Homo sapiens GALNT4 (Polypeptide N-acetylgalactosaminyltransferase 4) [Q8N4A0]

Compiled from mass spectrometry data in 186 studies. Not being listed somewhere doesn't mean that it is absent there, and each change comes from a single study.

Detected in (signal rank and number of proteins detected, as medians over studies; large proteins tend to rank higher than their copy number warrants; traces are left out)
- uterine fluid  #580 of 2400 (1 study)
- Calu-3 cells  #1400 of 7400 (1 study)
- Calu-3 cells (Homo sapiens with Severe acute respiratory syndrome coronavirus 2)  #1700 of 7400 (3 studies, 1200 to 2400)
- colorectal tumor  #1600 of 6100 (3 studies, 1400 to 2800)
- pancreatic tumor epithelium  #1200 of 3200 (1 study)
- transplanted colon organoids  #1500 of 4700 (1 study)
- KM12L4a cells  #1700 of 5600 (1 study)
- sputum  #970 of 1800 (1 study)
- bile duct  #1500 of 4600 (1 study)
- THP-1 macrophages (Homo sapiens with Vaccinia virus)  #2000 of 7200 (1 study)
- colon goblet cells  #2000 of 6800 (1 study)
- patient-derived tumoroids  #2000 of 6600 (1 study)
- tear fluid  #1300 of 2700 (4 studies, 700 to 1500)
- HT-1080 cells  #2300 of 8200 (1 study)
- NUGC-4 cells  #1300 of 2300 (1 study)
- colon  #1800 of 4300 (4 studies, 1500 to 2300)
- pancreatic stroma  #2000 of 5300 (1 study)
- colorectal adenoma  #2200 of 6300 (2 studies, 1800 to 2600)
- nasal mucosa  #1800 of 4000 (1 study)
- mesenchymal stem cells  #2400 of 6800 (1 study)
- AsPC-1 cells  #2500 of 6700 (1 study)
- exocrine pancreas parenchyma  #2300 of 5900 (1 study)
- THP-1 macrophages  #2400 of 6300 (2 studies, 1700 to 3200)
- renal proximal tubular epithelial cells (Homo sapiens with BK polyomavirus)  #2700 of 7500 (1 study)
- SU.86.86 cells  #2800 of 7900 (1 study)
- ileum  #1900 of 3500 (1 study)
- MKN45 cells  #1600 of 2400 (1 study)
- NUGC cells  #1500 of 2200 (1 study)
- renal proximal tubular epithelial cells  #2800 of 7500 (1 study)
- A549 cells (Homo sapiens with Simian adenovirus Y25 with Severe acute respiratory syndrome coronavirus 2)  #2600 of 6400 (1 study)
- enteroids  #2600 of 6300 (1 study)
- jejunal enterocytes  #2600 of 6200 (1 study)
- pancreas  #2600 of 6300 (2 studies, 1100 to 4200)
- hematopoietic stem cells  #2000 of 3500 (1 study)
- lung  #3100 of 8800 (1 study)
- colon mucosa  #2200 of 4200 (3 studies, 2000 to 2300)
- Caco-2 cells (Homo sapiens with Severe acute respiratory syndrome coronavirus 2)  #2900 of 7400 (1 study)
- A549 cells (Homo sapiens with Influenza A virus)  #3200 of 8600 (3 studies, 2300 to 4100)
- Caco-2 cells  #3000 of 7400 (1 study)
- liver metastasis  #2900 of 7000 (1 study)
- MCF7 and T47D cells  #3000 of 7400 (1 study)
- N/TERT-1 keratinocytes  #2900 of 6900 (1 study)
- intestinal organoid monolayers (Homo sapiens with microbial community)  #2900 of 6300 (1 study)
- metastatic pancreatic ductal adenocarcinoma tumor  #3000 of 7000 (1 study)
- Huh7 cells (Homo sapiens with MERS coronavirus)  #3000 of 6900 (1 study)
- A549 cells (Homo sapiens with Severe acute respiratory syndrome coronavirus 2)  #2800 of 6000 (2 studies, 2600 to 3100)
- A549-hACE2 cells  #3000 of 6700 (1 study)
- 2-cell embryo  #2900 of 6100 (1 study)
- blood  #2200 of 3400 (1 study)
- KM12SM cells  #3100 of 6700 (1 study)
- rectal cancer  #2400 of 4000 (1 study)
- liver  #2700 of 4900 (4 studies, 1800 to 3800)
- A549-hACE2 cells (Homo sapiens with Severe acute respiratory syndrome coronavirus 2)  #3100 of 6700 (1 study)
- urothelial cells  #3300 of 7500 (1 study)
- placenta barrier model  #3200 of 7000 (1 study)
- articular chondrocytes  #3200 of 7200 (1 study)
- pancreatic duct-like organoids  #2500 of 4200 (1 study)
- urothelial cells (Homo sapiens with BK polyomavirus)  #3400 of 7500 (1 study)
- KM12 cells  #2900 of 5500 (2 studies, 2100 to 3800)
- esophagus  #3100 of 5900 (2 studies, 2800 to 3300)
- colon organoids  #3400 of 7500 (1 study)
- pancreatic tumor  #3500 of 7600 (1 study)
- A673 cells  #3200 of 6300 (1 study)
- KM12C cells  #3400 of 6800 (1 study)
- T cells  #3000 of 5300 (2 studies, 2700 to 3200)
- kidney tubular epithelial cells  #4000 of 9200 (1 study)
- CD4+ T cells  #3600 of 7700 (1 study)
- MCF7 cells  #2800 of 4600 (7 studies, 2000 to 3900)
- nasal epithelium ALI culture  #2800 of 4300 (1 study)
- ovarian tumor  #3700 of 7700 (2 studies, 1500 to 5900)
- HT-29 cells  #4100 of 9100 (3 studies, 1300 to 6400)
- jejunal enteroids  #3500 of 6700 (1 study)
- intestinal epithelial cell monolayers  #3200 of 5500 (1 study)
- A549 cells  #3700 of 7400 (14 studies, middle half 3000 to 4400)
- colorectal cancer organoids  #3400 of 6300 (2 studies, 3100 to 3800)
- MDA-MB-231 cells  #4200 of 9300 (3 studies, 3200 to 6000)
- nasal epithelium ALI culture (Homo sapiens with Severe acute respiratory syndrome coronavirus 2)  #2900 of 4300 (1 study)
- H441 cells  #3900 of 7700 (2 studies, 3800 to 4100)
- Ishikawa cells  #3700 of 6800 (1 study)
- LS1034 cells  #4000 of 7900 (1 study)
- cholangiocytes  #4000 of 7500 (1 study)
- tumor  #3700 of 6200 (1 study)
- gastric cancer cell lines  #4000 of 7500 (1 study)
- cancer cell lines  #4000 of 7300 (1 study)
- KYSE-270 cells  #4300 of 8300 (1 study)
- iPSC-derived endothelial cells  #3900 of 6700 (1 study)
- jejunal mucosa  #3800 of 6400 (1 study)
- kidney  #3900 of 6400 (1 study)
- SNU-C5 cells (Homo sapiens with Escherichia coli)  #4600 of 9100 (1 study)
- HCCLM3 cells  #3700 of 5800 (1 study)
- LS180 cells  #5100 of 11000 (1 study)
- fibroblasts (Homo sapiens with human cytomegalovirus)  #4000 of 6600 (1 study)
- fibroblasts (Homo sapiens with Human betaherpesvirus 5)  #4100 of 6900 (1 study)
- PSN1 cells  #4700 of 8900 (1 study)
- SNU-C5 cells  #4500 of 8000 (1 study)
- prostate cancer organoids  #4300 of 7100 (1 study)
- IMR-90 cells  #4700 of 8500 (1 study)
- lung endothelial cells  #4700 of 8500 (1 study)
- liver sinusoidal endothelial cells  #4300 of 6800 (1 study)
- HUVEC  #4400 of 7300 (2 studies, 3800 to 5100)
- induced hepatocytes  #4000 of 5900 (1 study)
- HFFF2 cells  #4300 of 6700 (1 study)
- germinal vesicle oocytes  #4100 of 6000 (1 study)
- fibroblasts (Homo sapiens with Murine respirovirus)  #4500 of 7300 (1 study)
- MRC-5 cells (Homo sapiens with Simian adenovirus Y25 with Severe acute respiratory syndrome coronavirus 2)  #4100 of 5900 (1 study)
- HFFF-TERT fibroblasts (Homo sapiens with Human betaherpesvirus 5)  #4700 of 7800 (1 study)
- fibroblasts  #4600 of 7300 (3 studies, 4200 to 4600)
- liver endothelial cells  #5000 of 8400 (1 study)
- K029A cells  #4400 of 6600 (1 study)
- cardiac endothelial cells  #5000 of 8400 (1 study)
- K562 cells  #4700 of 7300 (2 studies, 4500 to 4800)
- iPSC-derived macrophages  #5200 of 9100 (1 study)
- aortic endothelial cells  #5100 of 8600 (1 study)
- iPSC-derived astrocytes  #4600 of 6900 (2 studies, 4500 to 4600)
- Huh7 cells (Homo sapiens with SARS coronavirus)  #4400 of 6500 (1 study)
- kidney endothelial cells  #5100 of 8500 (1 study)
- HFFF2 cells (Homo sapiens with Human betaherpesvirus 5)  #4500 of 6800 (1 study)
- PC-3 cells  #4800 of 7500 (1 study)
- Huh7 cells  #4900 of 7900 (6 studies, 3100 to 5700)
- blood outgrowth endothelial cells  #5100 of 8300 (1 study)
- TEX cells  #4600 of 6800 (1 study)
- brain endothelial cells  #5200 of 8500 (1 study)
- T47D cells  #4700 of 6900 (1 study)
- HepG2 cells  #5200 of 8200 (7 studies, 2500 to 5500)
- skin fibroblasts  #5000 of 7300 (2 studies, 3700 to 6200)
- Flp-In T-REx 293 cells  #5300 of 8300 (1 study)
- MFM223 and MDA-MB-231 cells  #4800 of 6900 (1 study)
- MDA-MB-468 cells  #6100 of 11000 (1 study)
- Huh7 cells (Homo sapiens with Severe acute respiratory syndrome coronavirus 2)  #5200 of 7600 (1 study)
- MEL202 R625G-DEG cells  #5300 of 7900 (1 study)
- LM2 cells  #5100 of 7400 (1 study)
- BT-549 cells  #5200 of 7500 (1 study)
- valve interstitial cells  #5300 of 7600 (1 study)
- NCI-H929 cells  #5800 of 8500 (1 study)
- cultured cancer cells  #5800 of 8300 (1 study)
- lymphoma cell lines  #6200 of 9100 (1 study)

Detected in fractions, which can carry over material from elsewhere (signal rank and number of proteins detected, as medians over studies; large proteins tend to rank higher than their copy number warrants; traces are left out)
- virions (Zaire ebolavirus with Homo sapiens)  #230 of 3300 (1 study)
- nasal epithelial cells, mucus  #480 of 4000 (1 study)
- bronchial epithelial cells, mucus  #650 of 4000 (1 study)
- HEK293T cells, REEP5-positive ER membrane vesicles  #670 of 3700 (1 study)
- colorectal cancer organoids, culture medium  #970 of 3700 (1 study)
- K562 cells, lysosomes  #1100 of 3700 (1 study)
- A549 cells, early endosomes (Homo sapiens with Influenza A virus)  #1500 of 7400 (1 study)
- fibroblasts, organelles  #1700 of 6700 (1 study)
- cerebral cortex, microvessels  #1600 of 6100 (1 study)
- HEK293T cells, microsomes  #1800 of 6400 (1 study)
- fibroblasts, organelles (Homo sapiens with Murine respirovirus)  #1800 of 6700 (1 study)

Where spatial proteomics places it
- golgi apparatus  Flp-In 293 cells, liver, HEK293 cells, SGBS adipocytes

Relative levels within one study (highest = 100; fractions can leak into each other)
- SU.86.86 cells 100, KYSE-270 cells 42, TT cells 7
- iPSC-derived endothelial cells 100, HUVEC 81, induced pluripotent stem cells 5
- PLC/PRF/5 cells 100, PH5CH hepatocytes 21, HuH-1 cells 18, HepG2 cells 15, down to HLE cells 3
- AsPC-1 cells 100, HPAC cells 12, SW1990 cells 7, PANC-1 cells 5, down to MIA PaCa-2 cells 3
- PLC/PRF/5 cells 100, PH5CH cells 21, HuH-1 cells 18, HepG2 cells 15, down to PH5CH-LTm cells 2
- fractions of HEK293T cells: REEP5-positive ER membrane vesicles 100, microsomes 43, whole 10
- fractions of MDA-MB-231 cells: motile vesicles 100, large extracellular vesicles 68, blebbisomes 31, small extracellular vesicles 15

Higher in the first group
- 6 Gy irradiation (48 h) vs untreated, in PBRM1 knockout cells [human 1BR3-hTERT immortalized fibroblasts]: 1.6× (n=2)
- 22Rv1 prostate cancer cells vs benign RWPE-1 cells, both in MEM [human 22Rv1 prostate cancer cells vs human RWPE-1 benign prostate epithelial cells]: 2.2× (n=3)
- NS1 G184R vs NS1 G184 virus (dsRNA-binding mutant, F103/M106 background) [human A549 cells]: 1.8× (n=6)
- influenza A virus infection (18 h) vs mock [human A549 cells]: 2× (n=3)
- primary colorectal cancer tumour vs normal colon tissue [formalin-fixed paraffin-embedded tissue from colorectal cancer patients]: 2.1× (n=16)
- inflamed Crohn's disease vs non-IBD control [colon mucosa from surgical resections of humans]: 1.6× (n=8)
- differentiated cells vs stem cells [differentiated epithelial cells of human colon organoids grown in vitro vs stem cells of human colon organoids grown in vitro]: 1.6× (n=3)
- FBL knockdown vs scrambled control, 48 h [cultured human cells]: 1.5× (n=3)
- FBL knockdown vs scrambled control, 96 h [cultured human cells]: 1.8× (n=3)
- STM METTL3 inhibitor vs DMSO [cultured human cells]: 1.3× (n=4)
- Barrett's esophagus vs normal esophagus [esophageal biopsies from humans]: 2.6× (n=5)
- neoplastic parenchyma vs histologically healthy acinar parenchyma [microdissected parenchymal regions of pancreas from pancreatic ductal adenocarcinoma patients]: 2.9× (n=9)
- ATP5F1B knockout vs wild type [human HEK293 cells]: 1.5× (n=3)
- miR-940 overexpression vs control pre-miR transfection [human HT-1080 fibrosarcoma cells]: 2.1× (n=4)
- iPSC-derived endothelial cells (day 21) vs undifferentiated iPSCs [human iPSC-derived endothelial cells vs human induced pluripotent stem cells]: 13× (n=3)
- pitavastatin (24 h) vs DMSO, in BRAF-inhibitor resistant cells [human K029A melanoma cells]: 1.4× (n=3)
- ATP6V1E1 knockdown vs non-targeting control [lysosomes isolated by Lyso-IP from human K562 CRISPRi cells (total lysosomal extract)]: 1.4× (n=3)
- LNCaP prostate cancer cells vs benign RWPE-1 cells, both in MEM [human LNCaP prostate cancer cells vs human RWPE-1 benign prostate epithelial cells]: 3.5× (n=3)
- compound T (48 h) vs DMSO [human LNCaP cells]: 2.2× (n=3)
- palbociclib (7 days) vs DMSO, in serum-containing medium [human MDA-MB-231 breast cancer cells]: 1.5× (n=2)
- PC3 prostate cancer cells vs benign RWPE-1 cells, both in MEM [human PC3 prostate cancer cells vs human RWPE-1 benign prostate epithelial cells]: 5.2× (n=3)
- compound T (48 h) vs DMSO [human PC3 cells]: 1.7× (n=3)
- signet ring carcinoma cells vs non-cancerous epithelial cells [laser-microdissected cells from formalin-fixed prostate tissue of a patient with signet ring cell carcinoma]: 7× (n=3)
- PMA-differentiated M0 macrophages vs undifferentiated THP-1 monocytes [PMA-differentiated human THP-1 macrophages vs human THP-1 cells]: 4.1× (n=3)
- 2% DMSO vs N2B27 medium without DMSO [human naive pluripotent stem cells differentiated in 2D culture toward trophectoderm]: 1.8×
- temozolomide for 6 days vs untreated [human U251 glioblastoma cells under continuous temozolomide treatment]: 1.9× (n=5)

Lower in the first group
- SARS-CoV-2 infection (24 h) vs mock [human Calu-3 cells]: 1.3× (n=3)
- development group (neonates and infants) vs children and adults [brain microvessels isolated from post-mortem human cortex]: 33× (n=10)
- 14 days of differentiation (PBS) vs undifferentiated [human neural stem cells differentiated in culture for 14 days vs human neural stem cells in culture]: quantified only in undifferentiated (n=3)
- 3D bioreactor vs 2D plate culture, supermeres [conditioned medium of human DiFi colorectal cancer cells]: 9.8× (n=3)
- STIL vs FOXJ1-negative epithelium [laser-microdissected epithelial cells from human fallopian tube lesions and high-grade serous carcinoma]: 1.6× (n=8)
- NCGC-6782 (1 µM, 24 h) vs DMSO [human HT-1080 cells]: 3× (n=4)
- day 12 vs day 0 of neuronal differentiation [H9 human embryonic stem cells differentiating into induced neurons by NGN2 induction]: 1.6× (n=2)
- day 7 of neuronal induction vs undifferentiated iPSCs [human iPSC-derived cells carrying doxycycline-inducible NGN2, cultured feeder-free]: quantified only in iPSC (n=3)
- day 14 of neuronal induction vs undifferentiated iPSCs [human iPSC-derived cells carrying doxycycline-inducible NGN2, cultured feeder-free]: quantified only in iPSC (n=3)
- iPSC 201B7 vs parental dermal fibroblasts [human induced pluripotent stem cells 201B7 vs human dermal fibroblasts HDF1388 in culture]: 5.3× (n=3)
- CL1-5 cell line vs CL1-0 cell line [membrane proteins from human lung adenocarcinoma cell lines]: quantified only in CL1-0 (n=3)
- co-culture with neural progenitor cells vs spheroids alone [human MCF-7 breast cancer cells FACS-sorted from 3D spheroids]: 1.4× (n=4)
- long-term estrogen deprivation vs parental regular medium [human MCF7 breast cancer cells]: 1.5× (n=3)
- palbociclib (7 days) vs DMSO [serum-free culture medium of human MDA-MB-231 breast cancer cells]: 1.4× (n=3)
- STAU1 knockdown vs control [human RD embryonal rhabdomyosarcoma cells]: quantified only in Control (n=3)
- day 3 vs day 0 of neuronal induction, 3D culture [human ReNcell neural stem cells differentiated into neurons]: 1.7× (n=2)
- 500 nM decitabine vs untreated [human SKOV3-IP1 ovarian cancer cells]: 2.4× (n=3)

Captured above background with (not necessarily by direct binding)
- x-alk-TA probe with UV vs without UV [neutravidin pull-downs of clicked probe-labeled proteins from human epithelial cancer cells]: quantified only in x-alk-TA UV (n=4)
- probe 1 vs Navtemadlin alone without probe [streptavidin-enriched proteins from human SJSA-1 cells photo-crosslinked with clickable probes]: quantified only in Probe 1 (n=4)
- probe 2 vs Navtemadlin alone without probe [streptavidin-enriched proteins from human SJSA-1 cells photo-crosslinked with clickable probes]: quantified only in Probe 2 (n=4)
- OB-b3 probe (1 µM) vs null probe (20 µM) [biotin-azide Neutravidin pull-downs of photo-crosslinked probe-labelled proteins from human SJSA-1 cells]: quantified only in OB-b3 probe (n=4)
- OP-1 probe (10 µM) vs null probe (20 µM) [biotin-azide Neutravidin pull-downs of photo-crosslinked probe-labelled proteins from human SJSA-1 cells]: quantified only in OP-1 probe (n=4)

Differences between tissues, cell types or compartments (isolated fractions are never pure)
- late vs early endosomes, infected without amphotericin B [Homo sapiens A549 cells]: 5.6× lower (n=3)
- supermeres vs extracellular vesicle pellet, 2D culture [conditioned medium of human DiFi colorectal cancer cells]: 12× higher (n=3)
- microsomes vs cell lysate [human HEK293T cells expressing cleavable epitope-tagged REEP5]: 3.6× higher (n=3)
- HLE cells vs PH5CH hepatocytes [Homo sapiens]: 5.6× lower (n=3)
- HUVECs vs iPSCs [Homo sapiens]: 15× higher (n=3)
- MoVes vs small EVs [extracellular vesicles from human MDA-MB-231 breast cancer cells]: 6.7× higher (n=3)